## Salmonella enterica rpsK, 30S ribosomal subunit protein S11

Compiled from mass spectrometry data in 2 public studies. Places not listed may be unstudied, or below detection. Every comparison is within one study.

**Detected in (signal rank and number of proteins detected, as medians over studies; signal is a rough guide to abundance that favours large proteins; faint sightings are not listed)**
cultured cells | no. 130 of 1600 (2 studies, 88 to 160)

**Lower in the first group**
Salmonella enterica serovar Typhimurium SL1344 cultures grown in LB 0.3 M NaCl for 4 h | 1 mM 6-methylindole vs mock | 1.3x (n=4)
Salmonella enterica serovar Typhimurium SL1344 cultures grown in LB 0.3 M NaCl for 4 h | 1 mM 7-methylindole vs mock | 1.3x (n=4)